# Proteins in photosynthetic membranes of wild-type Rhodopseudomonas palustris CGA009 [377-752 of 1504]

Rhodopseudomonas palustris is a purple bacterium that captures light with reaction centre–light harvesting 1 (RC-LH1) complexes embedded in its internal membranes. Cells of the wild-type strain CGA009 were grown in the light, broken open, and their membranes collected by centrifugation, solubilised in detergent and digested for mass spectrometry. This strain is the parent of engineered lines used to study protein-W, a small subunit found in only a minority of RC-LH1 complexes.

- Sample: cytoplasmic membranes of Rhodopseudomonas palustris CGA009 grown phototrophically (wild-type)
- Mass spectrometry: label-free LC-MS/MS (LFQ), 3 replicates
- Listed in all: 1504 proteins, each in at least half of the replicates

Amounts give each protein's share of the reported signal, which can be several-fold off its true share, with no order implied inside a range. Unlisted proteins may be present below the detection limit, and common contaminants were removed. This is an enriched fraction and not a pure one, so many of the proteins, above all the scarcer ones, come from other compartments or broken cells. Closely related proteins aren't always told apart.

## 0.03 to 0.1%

| gene | protein name |
| --- | --- |
| acs | Acetyl-coenzyme A synthetase |
| bchI | Mg-protoporphyrin IX chelatase |
| fabG2 | 3-oxoacyl-[acyl-carrier-protein] reductase |
| folD | Bifunctional protein FolD |
| grpE | Protein GrpE |
| lepB2 | Signal peptidase I |
| leuA | Citramalate synthase |
| RPA1114 | DUF2852 domain-containing protein |
| RPA1959 | Efflux RND transporter periplasmic adaptor subunit |
| RPA3590 | DUF1134 domain-containing protein |
| RPA4223 | Response regulator |
| treS | maltose alpha-D-glucosyltransferase |

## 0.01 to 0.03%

| gene name | name |
| --- | --- |
| aapP-1 | Amino acid ABC transporter ATP-binding protein |
| accD | Acetyl-coenzyme A carboxylase carboxyl transferase subunit beta |
| aceA | Isocitrate lyase |
| acpP | Acyl carrier protein |
| alr | Alanine racemase |
| argB | Acetylglutamate kinase |
| argD2 | Acetylornithine aminotransferase |
| aroC | Chorismate synthase |
| aspS | Aspartate--tRNA(Asp/Asn) ligase |
| bchB | Light-independent protochlorophyllide reductase subunit B |
| bchH | magnesium chelatase |
| bchN | Light-independent protochlorophyllide reductase subunit N |
| bchY | Bacteriochlorophyllide reductase subunit BchY |
| bchZ | Chlorophyllide reductase subunit Z |
| bp26 | DUF541 |
| carA | Carbamoyl phosphate synthase small chain |
| cbbE/rpe/ppe | Ribulose-phosphate 3-epimerase |
| cbbT2 | Transketolase |
| ccmE | Cytochrome c-type biogenesis protein CcmE |
| cheA3 | Chemotaxis protein CheA |
| chvI | Transcriptional regulatory protein ChvI |
| clpP | ATP-dependent Clp protease proteolytic subunit |
| clpX | ATP-dependent Clp protease ATP-binding subunit ClpX |
| coaBC | Coenzyme A biosynthesis bifunctional protein CoaBC |
| cobT2 | Cobaltochelatase subunit CobT |
| crtC | Carotenoid 1,2-hydratase |
| crtF | Methyltransferase |
| ctpC | P-type Zn(2+) transporter |
| cycY/ccmG | Cytochrome c biogenesis protein, thiol:disulfide interchange protein |
| cysA | Sulfate/thiosulfate import ATP-binding protein CysA |
| czcA3 | CusA/CzcA family heavy metal efflux RND transporter |
| dapA | 4-hydroxy-tetrahydrodipicolinate synthase |
| dapB | 4-hydroxy-tetrahydrodipicolinate reductase |
| dnaJ | Chaperone protein DnaJ |
| dnaN | Beta sliding clamp |
| dxr | 1-deoxy-D-xylulose 5-phosphate reductoisomerase |
| dxs | 1-deoxy-D-xylulose-5-phosphate synthase |
| efp | Elongation factor P |
| ettA | Energy-dependent translational throttle protein EttA |
| fabD | Malonyl CoA-acyl carrier protein transacylase |
| fabH | Beta-ketoacyl-[acyl-carrier-protein] synthase III |
| fabI | Enoyl-[acyl-carrier-protein] reductase [NADH] |
| fbpA | Fe(3+) ABC transporter substrate-binding protein |
| feoB | Fe(2+) transporter FeoB |
| ffh/ftsY | Signal recognition particle protein |
| fixG | Cytochrome c oxidase accessory protein CcoG |
| fixL | Sensor protein FixL |
| fkbM | FkbM family methyltransferase |
| frr | Ribosome-recycling factor |
| gatB | Aspartyl/glutamyl-tRNA(Asn/Gln) amidotransferase subunit B |
| ggt3 | Glutathione hydrolase proenzyme |
| glgA2 | Alpha-1,4 glucan phosphorylase |
| glmU | Bifunctional protein GlmU |
| glnS | Glutamine--tRNA ligase |
| gloB | Hydroxyacylglutathione hydrolase |
| glpX | Fructose-1,6-bisphosphatase |
| gshB | Glutathione synthetase |
| gst2 | Glutathione transferase GstA |
| guaA | GMP synthase [glutamine-hydrolyzing] |
| gyrA | DNA gyrase subunit A |
| gyrB | DNA gyrase subunit B |
| hbdA | 3-hydroxybutyryl-CoA dehydrogenase |
| HDH | Homoserine dehydrogenase |
| hemH | Ferrochelatase |
| hemN1 | Coproporphyrinogen-III oxidase |
| hesB | Iron-sulfur cluster assembly accessory protein |
| hisC | Histidinol-phosphate aminotransferase |
| hisD | Histidinol dehydrogenase |
| hisS | Histidine--tRNA ligase |
| hldE | Bifunctional protein HldE |
| hpnD | Presqualene diphosphate synthase |
| hpnH | Adenosyl-hopene transferase HpnH |
| hslU | ATP-dependent protease ATPase subunit HslU |
| hspD | Hsp20 family protein |
| ilvD | Dihydroxy-acid dehydratase |
| ilvD1 | Dihydroxy-acid dehydratase |
| ilvH | Acetolactate synthase small subunit |
| infA | Translation initiation factor IF-1 |
| ispDF | Bifunctional enzyme IspD/IspF |
| ispG | 4-hydroxy-3-methylbut-2-en-1-yl diphosphate synthase (flavodoxin) |
| kaiB | Circadian clock KaiB family protein |
| kaiC | non-specific serine/threonine protein kinase |
| kdsA | 2-dehydro-3-deoxyphosphooctonate aldolase |
| lepA | Elongation factor 4 |
| leuC | 3-isopropylmalate dehydratase large subunit |
| leuD | 3-isopropylmalate dehydratase small subunit |
| leuS | Leucine--tRNA ligase |
| livF | ABC transporter ATP-binding protein |
| livG | ABC transporter ATP-binding protein |
| lolD2 | Lipoprotein-releasing system ATP-binding protein LolD 2 |
| lptB | Lipopolysaccharide export system ATP-binding protein LptB |
| lpxD | UDP-3-O-acylglucosamine N-acyltransferase |
| lysS | Lysine--tRNA ligase |
| mao | Malate oxidoreductase |
| matB | 3-methylmercaptopropionyl-CoA ligase |
| metG | Methionine--tRNA ligase |
| metH | Methionine synthase |
| mexC1 | Efflux RND transporter periplasmic adaptor subunit |
| Mfd | Transcription-repair-coupling factor |
| mscL | Large-conductance mechanosensitive channel |
| mtnP | S-methyl-5'-thioadenosine phosphorylase |
| nadE | Glutamine-dependent NAD(+) synthetase |
| ndh | NAD(P)/FAD-dependent oxidoreductase |
| ndvA | Beta-(1-->2)glucan export ATP-binding/permease protein NdvA |
| ntrX | Nitrogen assimilation regulatory protein ntrX-Response regulator |
| ntrY | histidine kinase |
| nuoB1 | NADH-quinone oxidoreductase subunit B 1 |
| nuoC | NADH-quinone oxidoreductase subunit C/D |
| nuoI1 | NADH-quinone oxidoreductase subunit I 1 |
| nuoJ1 | NADH-quinone oxidoreductase subunit J |
| nuoL1 | NADH-quinone oxidoreductase subunit L |
| obg | GTPase Obg |
| pgm2 | Phosphoglucomutase |
| pgsA | CDP-diacylglycerol--glycerol-3-phosphate 3-phosphatidyltransferase |
| pheS | Phenylalanine--tRNA ligase alpha subunit |
| pimB | acetyl-CoA C-acyltransferase |
| pimC | Pimeloyl-CoA dehydrogenase (Large subunit) |
| pimD | Pimeloyl-CoA dehydrogenase (Small subunit) |
| plsC | 1-acyl-sn-glycerol-3-phosphate acyltransferase |
| plsY | Glycerol-3-phosphate acyltransferase |
| potA | Spermidine/putrescine import ATP-binding protein PotA |
| ppa | Inorganic pyrophosphatase |
| prc | Carboxyl-terminal protease |
| prmA | Ribosomal protein L11 methyltransferase |
| proS | Proline--tRNA ligase |
| pstS1 | Phosphate-binding protein PstS |
| puhC | Photosynthetic complex assembly protein PuhC |
| purC2 | Phosphoribosylaminoimidazole-succinocarboxamide synthase |
| purF | Amidophosphoribosyltransferase |
| purU | Formyltetrahydrofolate deformylase |
| pyr | Dihydroorotase |
| pyrB | Aspartate carbamoyltransferase catalytic subunit |
| pyrF | Orotidine 5'-phosphate decarboxylase |
| pyrG | CTP synthase |
| recA | Protein RecA |
| rfbF | Glucose-1-phosphate cytidylyltransferase |
| rfbG | CDP-glucose 4,6-dehydratase |
| rhlG | Beta-ketoacyl reductase |
| ribB | 3,4-dihydroxy-2-butanone 4-phosphate synthase |
| rimP | Ribosome maturation factor RimP |
| rluC | Ribosomal large subunit pseudouridine synthase D |
| rnc | Ribonuclease 3 |
| RPA0030 | Bacterial Sun/eukaryotic nucleolar Nop1/Nop2 |
| RPA0034 | Tryptophan 2-monooxygenase |
| RPA0046 | 3'-5' exonuclease |
| RPA0059 | CaiB/BaiF CoA-transferase family protein |
| RPA0067 | LapA family protein |
| RPA0090 | Transmembrane protein |
| RPA0094 | PepSY-associated TM helix domain-containing protein |
| RPA0172 | Glycosyltransferase family 1 protein |
| RPA0207 | Helix-hairpin-helix domain-containing protein |
| RPA0259 | HAMP domain-containing protein |
| RPA0269 | UPF0434 protein RPA0269 |
| RPA0280 | Outer membrane lipoprotein carrier protein LolA |
| RPA0377 | Universal stress protein |
| RPA0400 | NADPH:quinone oxidoreductase family protein |
| RPA0405 | TRAP transporter solute receptor, TAXI family |
| RPA0443 | Helix-turn-helix domain-containing protein |
| RPA0447 | PhoH-like protein |
| RPA0489 | Ferredoxin |
| RPA0511 | Parvulin-like PPIase |
| RPA0524 | Probable farnesyl diphosphate synthase |
| RPA0562 | MmgE/PrpD family |
| RPA0608 | DUF4167 domain-containing protein |
| RPA0609 | Methyltransferase type 11 domain-containing protein |
| RPA0681 | Membrane permeases, predicted cation efflux pump |
| RPA0755 | ABC transporter ATP-binding protein |
| RPA0758 | Glutathione import ATP-binding protein GsiA |
| RPA0762 | ABC transporter substrate-binding protein |
| RPA0816 | 3-methylmercaptopropionyl-CoA dehydrogenase |
| RPA0872 | M3 family metallopeptidase |
| RPA0888 | Lysophospholipase L2 |
| RPA0914 | Diguanylate cyclase (GGDEF)/phosphodiesterase (EAL) with PAS domain |
| RPA1027 | Zinc metallopeptidase |
| RPA1043 | Possible protease SohB |
| RPA1110 | 3-oxoacyl-acyl carrier protein reductase |
| RPA1134 | TorF family putative porin |
| RPA1139 | Uncharacterized protein |
| RPA1151 | Ribosomal RNA small subunit methyltransferase E |
| RPA1198 | DnaJ C-terminal domain-containing protein |
| RPA1219 | Uncharacterized protein |
| RPA1243 | Late embryogenesis abundant protein |
| RPA1244 | Nutrient deprivation-induced protein |
| RPA1303 | Lytic murein transglycosylase |
| RPA1501 | Coenzyme F420 hydrogenase/dehydrogenase, beta subunit C-terminal domain |
| RPA1505 | Hydroxymethylbilane synthase |
| RPA1569 | O-acetylhomoserine aminocarboxypropyltransferase |
| RPA1572 | Carbon-monoxide dehydrogenase large subunit |
| RPA1584 | YcjX family protein |
| RPA1611 | CaiB/BaiF CoA-transferase family protein |
| RPA1623 | DUF1134 domain-containing protein |
| RPA1636 | Anti-sigma factor |
| RPA1659 | Hemerythrin domain-containing protein |
| RPA1660 | Cation transporting P-type ATPase |
| RPA1683 | 3-oxoacyl-acyl carrier protein reductase |
| RPA1734 | Amidase family protein |
| RPA1748 | ABC transporter substrate-binding protein |
| RPA1752 | ABC transporter ATP-binding protein |
| RPA1775 | Dehydrogenase |
| RPA1795 | Possible potassium-efflux system protein |
| RPA1824 | Four-helix bundle copper-binding protein |
| RPA1828 | Pyroglutamyl-peptidase I |
| RPA1844 | M20/M25/M40 family metallo-hydrolase |
| RPA1866 | DUF1214 domain-containing protein |
| RPA1867 | Penicillin-binding protein |
| RPA1881 | TRAP transporter substrate-binding protein |
| RPA1955 | S-(hydroxymethyl)glutathione dehydrogenase |
| RPA1960 | Efflux RND transporter periplasmic adaptor subunit |
| RPA2003 | C-type cytochrome |
| RPA2017 | Lipid A biosynthesis lauroyl acyltransferase |
| RPA2020 | 3-oxoacyl-acyl carrier protein synthase |
| RPA2022 | Acyl carrier protein AcpXL |
| RPA2153 | aldehyde dehydrogenase (NAD(+)) |
| RPA2176 | Alpha-E domain-containing protein |
| RPA2202 | RsmB/NOP family class I SAM-dependent RNA methyltransferase |
| RPA2217 | WYL domain-containing protein |
| RPA2338 | Uncharacterized protein |
| RPA2420 | Soluble lytic murein transglycosylase |
| RPA2421 | NADH:ubiquinone oxidoreductase 17.2 k |
| RPA2434 | histidine kinase |
| RPA2442 | DsbA family protein |
| RPA2458 | Cytochrome b |
| RPA2503 | Aminotransferase |
| RPA2538 | Acyl-CoA carboxylase, beta chain |
| RPA2546 | Peptidyl-prolyl cis-trans isomerase |
| RPA2547 | Uncharacterized protein |
| RPA2555 | Glycosyl transferase, family 39 |
| RPA2557 | Glycosyl transferase, family 2 |
| RPA2573 | Efflux RND transporter periplasmic adaptor subunit |
| RPA2596 | Probable branched-chain-amino-acid aminotransferase |
| RPA2602 | Peptidyl-prolyl cis-trans isomerase |
| RPA2604 | Peptidyl-prolyl cis-trans isomerase |
| RPA2638 | FAD-dependent oxidoreductase |
| RPA2655 | Beta-monoglucosyldiacylglycerol synthase |
| RPA2674 | Quinone oxidoreductase |
| RPA2684 | Ribonuclease activity regulator RraA |
| RPA2734 | Alpha/beta fold hydrolase |
| RPA2737 | Outer membrane protein assembly factor BamE |
| RPA2770 | Antibiotic biosynthesis monooxygenase |
| RPA2812 | Hemolysin family protein |
| RPA2833 | Possible ATPase family protein |
| RPA2985 | Oxidoreductase |
| RPA3039 | Chitooligosaccharide deacetylase |
| RPA3058 | Lipoprotein |
| RPA3092 | Oxidoreductase |
| RPA3115 | Probable acyl-CoA dehydrogenase |
| RPA3157 | Uncharacterized protein |
| RPA3265 | ABC transporter |
| RPA3432 | Zinc-finger domain-containing protein |
| RPA3433 | FAD-dependent monooxygenase |
| RPA3501 | Ribbon-helix-helix domain-containing protein |
| RPA3503 | D-lactate dehydrogenase (cytochrome) |
| RPA3508 | ABC transporter ATP-binding protein |
| RPA3513 | Pyridine nucleotide-disulfide oxidoreductase domain-containing protein 2 |
| RPA3592 | Uncharacterized protein |
| RPA3598 | Methyl-accepting chemotaxis receptor/sensory transducer |
| RPA3688 | ABC transporter ATP-binding protein |
| RPA3692 | Peptide ABC transporter, periplasmic peptide-binding protein |
| RPA3730 | GMC family oxidoreductase N-terminal domain-containing protein |
| RPA3753 | Circularly permuted type 2 ATP-grasp protein |
| RPA3754 | Transglutaminase-like domain |
| RPA3771 | Poly(3-hydroxyalkanoate) polymerase subunit PhaE |
| RPA3772 | Alpha/beta hydrolase |
| RPA3773 | DUF6489 family protein |
| RPA3784 | Dolichol-phosphate mannosyltransferase |
| RPA3786 | Uncharacterized protein |
| RPA3861 | Collagen-like protein |
| RPA3926 | SDR family oxidoreductase |
| RPA3938 | FAD-binding oxidoreductase |
| RPA3947 | DUF2147 domain-containing protein |
| RPA3960 | NYN domain-containing protein |
| RPA3961 | MlaD family protein |
| RPA3976 | Carbamoyltransferase C-terminal domain-containing protein |
| RPA3979 | Gfo/Idh/MocA family oxidoreductase |
| RPA3991 | ABC transporter ATP-binding protein |
| RPA3993 | NAD(P)H-binding protein |
| RPA4018 | UDP-glucose 6-dehydrogenase |
| RPA4024 | Cobalamin-independent methionine synthase II family protein |
| RPA4056 | Class I SAM-dependent methyltransferase |
| RPA4059 | Lipopolysaccharide biosynthesis |
| RPA4076 | LysR family transcriptional regulator |
| RPA4138 | Phasin |
| RPA4149 | Beta-lactamase-like |
| RPA4155 | 3-oxoacid CoA-transferase subunit B |
| RPA4226 | histidine kinase |
| RPA4244 | Universal stress protein |
| RPA4246 | CBS domain-containing protein |
| RPA4267 | Long-chain-fatty-acid--CoA ligase |
| RPA4268 | Glutathione-dependent peroxiredoxin |
| RPA4272 | DUF1013 domain-containing protein |
| RPA4303 | Ferritin family protein |
| RPA4328 | Elongation factor G |
| RPA4329 | DUF992 domain-containing protein |
| RPA4336 | Aldo/keto reductase |
| RPA4373 | Pitrilysin family protein |
| RPA4374 | Protease |
| RPA4388 | GCN5-related N-acetyltransferase |
| RPA4487 | DSBA oxidoreductase:Tat pathway signal |
| RPA4504 | Acetyl-CoA synthetase |
| RPA4506 | SDR family NAD(P)-dependent oxidoreductase |
| RPA4513 | histidine kinase |
| RPA4527 | dTTP/UTP pyrophosphatase |
| RPA4573 | Uncharacterized protein |
| RPA4614 | DUF269 |
| RPA4680 | Efflux RND transporter permease subunit |
| RPA4681 | AsmA family protein |
| RPA4721 | Possible+E2677 pyruvate-flavodoxin oxidoreductase |
| RPA4790 | histidine kinase |
| rph | Ribonuclease PH |
| rpmC | Large ribosomal subunit protein uL29 |
| rpoZ | DNA-directed RNA polymerase subunit omega |
| rpsU | Small ribosomal subunit protein bS21 |
| rrm1 | 23S rRNA (Guanosine(2251)-2'-O)-methyltransferase RlmB |
| rseP | Zinc metalloprotease |
| rsfS | Ribosomal silencing factor RsfS |
| rsmA | Ribosomal RNA small subunit methyltransferase A |
| secY | Protein translocase subunit SecY |
| sppA | Protease IV |
| sqhC | Squalene--hopene cyclase |
| ssb | Single-stranded DNA-binding protein |
| sufB | Fe-S cluster assembly protein SufB |
| sufC | Fe-S cluster assembly ATPase SufC |
| surE | 5'-nucleotidase SurE |
| sygA | Glycine--tRNA ligase alpha subunit |
| sygB | Glycine--tRNA ligase beta subunit |
| thiG | Thiazole synthase |
| thrS | Threonine--tRNA ligase |
| TolR | Biopolymer transporter ExbD |
| TopA | DNA topoisomerase 1 |
| trpA | Tryptophan synthase alpha chain |
| trpD | Anthranilate phosphoribosyltransferase |
| trpS | Tryptophan--tRNA ligase |
| tyrS | Tyrosine--tRNA ligase |
| ubiU | Ubiquinone biosynthesis protein UbiU |
| ubiV | Ubiquinone biosynthesis protein UbiV |
| ubiX | Flavin prenyltransferase UbiX |
| waaC | Lipopolysaccharide heptosyltransferase 1 |
| waaG | Glycosyltransferase family 4 protein |

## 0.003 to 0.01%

| symbol | protein |
| --- | --- |
| bchX | Bacteriochlorophyllide reductase subunit BchX |
| clpB | Chaperone protein ClpB |
| dctP2 | TRAP transporter substrate-binding protein |
| gabD1 | Succinate-semialdehyde dehydrogenase |
| gcvT2 | aminomethyltransferase |
| gltX | Glutamate--tRNA ligase |
| hrcA | Heat-inducible transcription repressor HrcA |
| kdpD | histidine kinase |
| nifX | Nitrogen fixation protein NifX |
| phoR | histidine kinase |
| purM | Phosphoribosylformylglycinamidine cyclo-ligase |
| pxpA | 5-oxoprolinase subunit A |
| pyk | Pyruvate kinase |
| QxtA | Cytochrome bd-quinol oxidase subunit I |
| rbbA | Possible ABC transporter ATP-binding component, membrane bound |
| RPA0924 | Cyclopropane-fatty-acyl-phospholipid synthase |
| RPA1148 | Glycosyltransferase family 2 protein |
| RPA1648 | Efflux RND transporter periplasmic adaptor subunit |
| RPA1654 | Aldo/keto reductase |
| RPA1974 | Iron-sulfur cluster carrier protein |
| RPA2335 | Uncharacterized protein |
| RPA3439 | Hydrolase |
| RPA3604 | UPF0114 protein RPA3604 |
| RPA3618 | AAA ATPase |
| RPA3628 | Indoleacetamide hydrolase |
| thiO | D-amino-acid oxidase |